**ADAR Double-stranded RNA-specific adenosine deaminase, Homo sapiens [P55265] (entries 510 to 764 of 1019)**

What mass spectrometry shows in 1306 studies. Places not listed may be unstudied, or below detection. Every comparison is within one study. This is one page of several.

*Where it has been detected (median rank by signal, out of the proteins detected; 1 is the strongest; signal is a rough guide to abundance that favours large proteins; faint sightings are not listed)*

T cells  rank 1000 of 3700 (7 studies, 400 to 1700)
neutrophils  rank 950 of 3100 (4 studies, 480 to 2100)
cardiac endothelial cells  rank 1600 of 8400 (1 study)
HEK293T cells (Homo sapiens with Human immunodeficiency virus 2)  rank 490 of 820 (1 study)
SGBS preadipocytes  rank 880 of 2600 (1 study)
HEK293T cells (Homo sapiens with Human immunodeficiency virus 1)  rank 490 of 800 (1 study)
differentiated SH-SY5Y cells  rank 630 of 1300 (1 study)
H4 neuroglioma cells  rank 1000 of 3500 (1 study)
monocytes  rank 940 of 2900 (4 studies, 730 to 1400)
perirhinal cortex  rank 1200 of 4900 (1 study)
HepaRG cells  rank 820 of 2200 (1 study)
Caki-2 cells  rank 1000 of 3300 (1 study)
monocyte-derived macrophages  rank 1200 of 4300 (9 studies, middle half 900 to 1600)
RMG-1 cells  rank 890 of 2500 (1 study)
glioblastoma tumor  rank 990 of 3100 (1 study)
HPDE cells  rank 890 of 2500 (1 study)
OVCAR-8 cells  rank 1400 of 6300 (2 studies, 1100 to 1700)
MO3.13 cells  rank 770 of 1800 (4 studies, 310 to 950)
endometrium  rank 1100 of 4000 (1 study)
A549-ACE2 cells (Homo sapiens with Severe acute respiratory syndrome-related coronavirus)  rank 1400 of 5700 (1 study)
foreskin fibroblasts  rank 980 of 3000 (3 studies, 520 to 1200)
pancreatic cancer cell lines  rank 1100 of 3500 (1 study)
intracellular in epithelial cells (Pseudomonas aeruginosa with Homo sapiens)  rank 1200 of 4200 (1 study)
SW1463 cells  rank 1700 of 8600 (1 study)
epidermal keratinocytes  rank 1100 of 3400 (2 studies, 530 to 1600)
pancreas  rank 1300 of 5400 (4 studies, 950 to 2200)
IGROV1 cells  rank 1300 of 5200 (1 study)
SK-MEL-2 cells  rank 1500 of 6600 (1 study)
OVSAHO cells  rank 1300 of 5000 (1 study)
dermal fibroblasts  rank 1400 of 5300 (10 studies, middle half 1100 to 2200)
Panc-1 cells  rank 1400 of 5900 (7 studies, 380 to 2400)
kidney organoids  rank 1200 of 3800 (2 studies, 800 to 1500)
kidney cortex  rank 1000 of 3100 (3 studies, 550 to 2200)
QH cells  rank 1100 of 3500 (1 study)
WI-38 cells  rank 940 of 2500 (1 study)
breast cell lines  rank 920 of 2300 (1 study)
Capan-2 cells  rank 930 of 2400 (3 studies, 800 to 1200)
cartilage chondrocytes  rank 1100 of 3100 (1 study)
liver metastasis  rank 1600 of 7000 (1 study)
breast  rank 1300 of 4200 (4 studies, 330 to 2600)
lung microvascular endothelial cells  rank 1300 of 4600 (1 study)
EBC-1 cells  rank 1600 of 7100 (1 study)
trophectoderm stem cells  rank 1100 of 3000 (1 study)
placental villi  rank 1100 of 3200 (1 study)
placental villi (Homo sapiens with Zika virus)  rank 1100 of 3200 (1 study)
Caki-1 cells  rank 1000 of 2800 (2 studies, 740 to 1300)
MFM223 and MDA-MB-231 cells  rank 1600 of 6900 (1 study)
brain organoids (Homo sapiens with Oropouche virus)  rank 1400 of 5200 (1 study)
AC16 cells  rank 1600 of 6500 (2 studies, 1200 to 1900)
astrocytes  rank 1300 of 4000 (3 studies, 280 to 1500)
stem cell-derived islets  rank 1400 of 4700 (1 study)
skin fibroblasts  rank 1300 of 4100 (9 studies, middle half 1100 to 1800)
paraganglioma  rank 1200 of 3500 (1 study)
skin-derived mast cells  rank 1300 of 4100 (1 study)
vertebra bone marrow  rank 1500 of 5400 (1 study)
tonsil  rank 1200 of 3600 (2 studies, 1100 to 1300)
KURAMOCHI cells  rank 1400 of 5100 (1 study)
synovial fibroblasts  rank 1600 of 6000 (1 study)
colon organoids  rank 1200 of 3300 (3 studies, 1000 to 1600)
transplanted colon organoids  rank 1400 of 4700 (1 study)
circulating osteoprogenitor cells  rank 1100 of 2900 (1 study)
aortic endothelial cells  rank 1600 of 6100 (2 studies, 1400 to 1800)
coronary artery endothelial cells  rank 1300 of 3900 (4 studies, 900 to 2100)
HGEK-16 gingival keratinocytes (Homo sapiens with Aggregatibacter actinomycetemcomitans)  rank 1200 of 3300 (1 study)
RPTEC/TERT1 cells  rank 1200 of 3300 (2 studies, 1000 to 1300)
iris  rank 1100 of 2800 (1 study)
kidney tubules  rank 1500 of 5000 (1 study)
melanoma  rank 1800 of 7300 (3 studies, 520 to 2300)
HFE cells  rank 860 of 1700 (1 study)
pancreatic β-like cell spheroids  rank 1000 of 2400 (1 study)
intestinal organoid monolayers (Homo sapiens with microbial community)  rank 1700 of 6300 (1 study)
OCI-AML2 cells  rank 1500 of 5200 (2 studies, 640 to 2400)
pelvis bone marrow  rank 1600 of 5500 (1 study)
hippocampal graft (Homo sapiens with Mus musculus)  rank 1900 of 7600 (1 study)
brain  rank 1500 of 5100 (3 studies, 1100 to 2400)
Tig120 fibroblasts  rank 1200 of 3500 (1 study)
H1299 cells  rank 1800 of 7300 (3 studies, 1500 to 2900)
teratoma  rank 1300 of 3400 (1 study)
bone marrow mesenchymal stromal cells  rank 1500 of 4800 (2 studies)
entorhinal cortex  rank 1500 of 4800 (1 study)
iPSC-derived macrophages  rank 1400 of 4500 (4 studies, 770 to 2400)
prostate  rank 1500 of 4700 (2 studies)
A431/CCKBR cells  rank 1300 of 3500 (1 study)
Huh7 xenograft tumor (Homo sapiens with Mus musculus)  rank 1400 of 4400 (1 study)
motor cortex  rank 1200 of 3000 (1 study)
myocardium  rank 1700 of 6000 (1 study)
iPSC-derived dopaminergic neurons  rank 2100 of 8800 (1 study)
honeycomb cyst airway  rank 1300 of 3500 (1 study)
bronchoalveolar lavage fluid  rank 1500 of 4600 (1 study)
adipose-derived stem cells  rank 1200 of 3100 (1 study)
dental pulp stem cells  rank 1500 of 4400 (1 study)
NIH:OVCAR-3 cells  rank 1600 of 4900 (1 study)
HGEK-16 gingival keratinocytes  rank 1200 of 3100 (1 study)
HFF-1 cells  rank 1500 of 4700 (4 studies, 860 to 1700)
keratinocytes  rank 1400 of 4100 (6 studies, 580 to 2300)
thyroid gland  rank 1400 of 4100 (2 studies, 1300 to 1600)
articular chondrocytes  rank 1900 of 7200 (1 study)
KGN cells  rank 1400 of 4100 (3 studies, 760 to 1500)
colorectal adenoma  rank 1600 of 5200 (2 studies, 1500 to 1800)
exocrine pancreas  rank 1700 of 5800 (2 studies, 1700 to 1800)
high-grade glioma  rank 1300 of 3500 (2 studies, 770 to 1900)
U-87 MG cells  rank 1300 of 3000 (3 studies, 880 to 1400)
colorectal tumor  rank 1500 of 4000 (5 studies, 1100 to 1700)
CaOV3 cells  rank 1600 of 5000 (1 study)
adrenal gland  rank 1800 of 6300 (3 studies, 1200 to 2000)
BJ fibroblasts  rank 1200 of 2500 (1 study)
HGEK-16 gingival keratinocytes (Homo sapiens with Aggregatibacter aphrophilus with Aggregatibacter actinomycetemcomitans)  rank 1300 of 3300 (1 study)
HEL cells  rank 1700 of 5500 (1 study)
CFPAC-1 cells  rank 1100 of 2200 (2 studies, 890 to 1300)
HCT-15 cells  rank 1800 of 5900 (2 studies, 1300 to 2300)
lung alveoli  rank 970 of 1700 (1 study)
OE19 cells  rank 1300 of 3200 (1 study)
imBMEP-A cells  rank 1400 of 3500 (1 study)
SUIT-2 cells  rank 1100 of 2300 (2 studies, 910 to 1400)
colon  rank 1600 of 4400 (5 studies, 490 to 2300)
HGEK-16 gingival keratinocytes (Homo sapiens with Aggregatibacter aphrophilus)  rank 1400 of 3300 (1 study)
JSQ-3 cells  rank 1400 of 3300 (1 study)
Huh-7 Lunet cells  rank 1200 of 2700 (1 study)
bone marrow stromal stem cells  rank 1500 of 3700 (1 study)
A1847 cells  rank 1600 of 4400 (1 study)
bone marrow  rank 1500 of 3800 (2 studies, 1300 to 1700)
ES-2 cells  rank 1700 of 4800 (1 study)
NCI-H1650 cells  rank 1400 of 3300 (1 study)
melanoma tumor  rank 1300 of 2700 (1 study)
small airway  rank 1200 of 2600 (1 study)
epithelium overlying fibroblastic foci  rank 1200 of 2500 (1 study)
skull bone marrow  rank 1600 of 4300 (1 study)
3D bone model  rank 1400 of 3300 (1 study)
soleus muscle  rank 1900 of 5800 (1 study)
bone marrow mesenchymal progenitor cells  rank 1400 of 3500 (1 study)
primary hepatocytes  rank 1800 of 5400 (2 studies, 1100 to 2500)
bile duct  rank 1700 of 4600 (1 study)
UMRC-2 cells  rank 1200 of 2400 (1 study)
iPSC-derived cardiomyocytes  rank 1900 of 6000 (7 studies, 610 to 2400)
patient-derived glioblastoma cells  rank 1600 of 4100 (1 study)
skin  rank 1500 of 3400 (9 studies, middle half 1400 to 1900)
stem cell-derived cardiomyocyte aggregates  rank 1600 of 4000 (1 study)
786-O cells  rank 1100 of 1900 (2 studies, 950 to 1300)
cerebral cortex  rank 1900 of 5500 (4 studies, 1700 to 3300)
monocyte-derived dendritic cells  rank 1200 of 2100 (1 study)
heart left ventricle  rank 1900 of 5500 (3 studies, 1100 to 3300)
kidney  rank 1600 of 3900 (5 studies, 1100 to 2100)
frontal lobe  rank 1400 of 3000 (1 study)
gastric tumor tissue  rank 980 of 1500 (1 study)
intestine  rank 1300 of 2600 (1 study)
myospheres  rank 1300 of 2500 (1 study)
SQ20B cells  rank 1500 of 3200 (1 study)
colon mucosa  rank 1700 of 4200 (3 studies, 1200 to 2000)
HFF-1 cells (Homo sapiens with Monkeypox virus)  rank 1400 of 3000 (1 study)
intrahepatic cholangiocarcinoma cell lines  rank 1300 of 2700 (1 study)
femoral artery  rank 1600 of 3600 (1 study)
epidermis of skin equivalent  rank 1600 of 3700 (1 study)
NCI-H292 cells  rank 1200 of 2000 (1 study)
iPSC-derived midbrain dopaminergic neurons  rank 2200 of 6800 (2 studies, 1700 to 2600)
distal colon  rank 1000 of 1600 (1 study)
A431 cells  rank 2400 of 7900 (3 studies, 690 to 4400)
cortical neurons  rank 1200 of 2200 (1 study)
pancreatic ductal adenocarcinoma xenograft (Homo sapiens with Mus musculus)  rank 1400 of 2800 (1 study)
hepatocytes  rank 1700 of 3800 (6 studies, 880 to 2500)
liver  rank 1900 of 4800 (17 studies, middle half 1400 to 2500)
dorsolateral prefrontal cortex  rank 1400 of 2800 (1 study)
T24 cells  rank 1500 of 3000 (3 studies, 480 to 1800)
skeletal muscle myotubes  rank 1600 of 3400 (2 studies, 1100 to 2100)
SK-MEL-239 cells  rank 1900 of 4700 (1 study)
HK-2 cells  rank 1900 of 4600 (2 studies, 1800 to 1900)
Huh7 cells (Homo sapiens with Dengue virus)  rank 1200 of 1800 (1 study)
pelvis  rank 2000 of 5400 (1 study)
triple-negative breast cancer cells  rank 1300 of 2300 (1 study)
air-liquid interface bronchial epithelial cultures (Homo sapiens with Rhinovirus C)  rank 1200 of 1900 (1 study)
hematopoietic stem cells  rank 1700 of 3500 (1 study)
gastric tumor tissue immune cells  rank 1100 of 1600 (1 study)
exocrine pancreas parenchyma  rank 1400 of 2500 (1 study)
pancreatic stellate cells  rank 1800 of 4200 (1 study)
aortic smooth muscle cells  rank 2000 of 5300 (1 study)
intestinal epithelial cell monolayers  rank 2100 of 5500 (1 study)
skin organoid epidermis  rank 2400 of 7100 (1 study)
olfactory mucosa  rank 1700 of 3300 (1 study)
urinary bladder  rank 2000 of 4600 (1 study)
amniotic fluid cells  rank 1500 of 2700 (1 study)
cardiac fibroblasts  rank 1600 of 3200 (2 studies, 1400 to 1900)
colon goblet cells  rank 2400 of 6800 (1 study)
CA1 region of hippocampus  rank 2200 of 5300 (1 study)
cerebellum  rank 1800 of 3700 (4 studies, 850 to 2300)
ascending colon  rank 1400 of 2300 (1 study)
vertebra  rank 2300 of 5700 (1 study)
alveolar type 2 epithelial cells  rank 1500 of 2600 (1 study)
sputum  rank 1500 of 2600 (1 study)
cardiac microtissue  rank 1700 of 3300 (1 study)
adipose tissue mast cells  rank 1700 of 3000 (1 study)
left atrium  rank 2200 of 5300 (1 study)
neuroepithelial stem cells  rank 1700 of 3200 (1 study)
myotubes  rank 1900 of 3700 (2 studies, 1200 to 2500)
microglia  rank 2600 of 7200 (1 study)
cardiac organoids  rank 2200 of 5200 (2 studies, 2000 to 2500)
myoblasts (Homo sapiens with Zika virus)  rank 1800 of 3300 (1 study)
H1688 cells  rank 1500 of 2200 (1 study)
myoblasts  rank 1800 of 3400 (1 study)
skin mast cells  rank 1700 of 2900 (1 study)
MDA-MB-415 cells  rank 2000 of 4000 (1 study)
hepatocyte spheroids  rank 1900 of 3700 (1 study)
skull  rank 2300 of 5100 (1 study)
BxPC-3 cells  rank 1700 of 2900 (2 studies, 1100 to 2300)
SCC61 cells  rank 1800 of 3300 (1 study)
cytotrophoblast progenitor cells  rank 1700 of 2900 (1 study)
hippocampus  rank 2100 of 4100 (4 studies, 980 to 2800)
frontal cortex  rank 2400 of 5100 (2 studies, 1800 to 2900)
jejunal enteroids  rank 2800 of 6700 (1 study)
mitral valve  rank 1800 of 3000 (1 study)
ileum  rank 2000 of 3500 (1 study)
placenta  rank 1700 of 2500 (1 study)
jejunal enterocytes  rank 2700 of 6200 (1 study)
jejunal mucosa  rank 2700 of 6400 (1 study)
HEK293A cells  rank 2300 of 4400 (1 study)
skeletal muscle  rank 2000 of 3200 (2 studies, 900 to 3000)
esophageal epithelium  rank 1700 of 2500 (1 study)
NCI-H1975 cells  rank 2600 of 5500 (2 studies, 380 to 4800)
monocyte-derived mature dendritic cells (Homo sapiens with Human alphaherpesvirus 1)  rank 2200 of 3900 (1 study)
subcutaneous adipose tissue  rank 2500 of 4800 (2 studies, 2400 to 2500)
carotid atherosclerotic plaque  rank 2400 of 4400 (1 study)
substantia nigra  rank 2700 of 5200 (1 study)
temporal cortex  rank 2600 of 4800 (2 studies, 2400 to 2700)
differentiated neurons  rank 2200 of 3200 (1 study)
HCC1937 cells  rank 2500 of 4100 (1 study)
premotor cortex  rank 2400 of 3700 (1 study)
right atrium  rank 2800 of 5200 (2 studies, 2200 to 3400)
anterior lens capsule  rank 2900 of 5500 (1 study)
aortic valve  rank 2500 of 3800 (1 study)
monocyte-derived mature dendritic cells  rank 2700 of 3800 (1 study)
left ventricle  rank 3800 of 6200 (3 studies, 2300 to 4000)
thoracic aorta  rank 4200 of 6800 (1 study)
BLM cells  rank 4900 of 7700 (1 study)
SK-MEL-147 cells  rank 5400 of 8000 (1 study)

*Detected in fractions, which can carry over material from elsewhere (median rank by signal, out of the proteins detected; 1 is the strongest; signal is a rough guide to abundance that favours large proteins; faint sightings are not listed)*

Huh7 cells, nucleus  rank 39 of 4200 (1 study)
HL-60 cells, nucleus  rank 44 of 1300 (1 study)
fibroblasts, nucleus (Homo sapiens with Murine respirovirus)  rank 100 of 6600 (1 study)
RPE1 cells, chromatin  rank 95 of 4600 (1 study)
fibroblasts, nucleus  rank 110 of 6600 (1 study)
HCT116 cells, nucleus  rank 86 of 3100 (4 studies, 58 to 310)
SK-BR-3 cells, membranes  rank 110 of 2500 (1 study)
SH-SY5Y cells, cell surface  rank 110 of 2300 (1 study)
HEK293 cells, chromatin  rank 160 of 4500 (1 study)
KBM-7 cells, chromatin  rank 140 of 3200 (1 study)
cerebral cortex, sarkosyl-insoluble fraction  rank 110 of 1800 (1 study)
HEK293F cells, nucleus  rank 200 of 5100 (1 study)
SU-DHL-5 cells, chromatin  rank 170 of 3400 (1 study)
U2OS cells, chromatin  rank 190 of 3600 (2 studies, 170 to 200)
HEK293 cells, nucleoplasm  rank 180 of 3400 (1 study)
K562 cells, NP-40-soluble fraction  rank 270 of 5400 (1 study)
Jurkat cells, nucleus  rank 160 of 1900 (1 study)
pancreatic cancer cell lines, nucleus  rank 200 of 2800 (1 study)
HEK293T cells, polyG inclusions  rank 90 of 520 (1 study)
angular gyrus, sarkosyl-insoluble fraction  rank 360 of 7500 (1 study)
HAP1 cells, nucleus  rank 220 of 2400 (1 study)
HEK293 cells, Sarkosyl-soluble fraction  rank 270 of 3300 (1 study)
foreskin fibroblasts, nucleus  rank 350 of 4500 (1 study)